# TMED5 (Transmembrane p24 trafficking protein 5), Canis lupus

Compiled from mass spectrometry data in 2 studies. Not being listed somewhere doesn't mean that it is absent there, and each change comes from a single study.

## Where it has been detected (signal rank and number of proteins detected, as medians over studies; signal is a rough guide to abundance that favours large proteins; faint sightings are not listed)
• endothelial colony-forming cells; #920 of 7200 (1 study)

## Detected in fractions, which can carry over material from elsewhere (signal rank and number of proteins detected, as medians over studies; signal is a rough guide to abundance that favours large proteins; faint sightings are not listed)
• cecum, mucus; #770 of 2700 (1 study)
• distal colon, mucus; #1000 of 3600 (1 study)